## sdha (Succinate dehydrogenase [ubiquinone] flavoprotein subunit, mitochondrial) in Danio rerio

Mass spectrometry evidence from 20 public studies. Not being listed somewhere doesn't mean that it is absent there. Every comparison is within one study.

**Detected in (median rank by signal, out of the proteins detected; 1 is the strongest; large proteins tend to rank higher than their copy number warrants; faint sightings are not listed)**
• ventricle	#120 of 5000 (1 study)
• brain	#52 of 800 (1 study)
• atrium	#160 of 5300 (1 study)
• retina	#100 of 1300 (1 study)
• heart	#140 of 1200 (1 study)
• heart atrium	#120 of 830 (1 study)
• liver	#550 of 5200 (1 study)
• medulla oblongata	#190 of 580 (1 study)
• larva	#330 of 1300 (3 studies, 86 to 440)
• eye	#470 of 2700 (1 study)
• larval trunk	#810 of 5700 (1 study)
• heart ventricle	#230 of 440 (1 study)
• embryo	#680 of 3800 (3 studies, 260 to 710)
• tectum and habenula	#320 of 720 (1 study)
• telencephalon	#360 of 700 (1 study)
• sperm	#1000 of 4700 (1 study)
• endothelial cells	#890 of 2000 (1 study)
• PAC2 cells	#2300 of 6400 (1 study)

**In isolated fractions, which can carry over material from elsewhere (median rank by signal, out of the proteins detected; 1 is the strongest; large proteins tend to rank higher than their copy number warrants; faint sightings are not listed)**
• skeletal muscle, mitochondria	#63 of 1100 (1 study)
• retina photoreceptors, outer segments	#200 of 1000 (1 study)

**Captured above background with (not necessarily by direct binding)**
• BONCAT (DBCO-agarose click) pull-downs from whole zebrafish larvae | AHA-labeled (4 mM, 48 h) vs unlabeled control | 6.5× (n=3)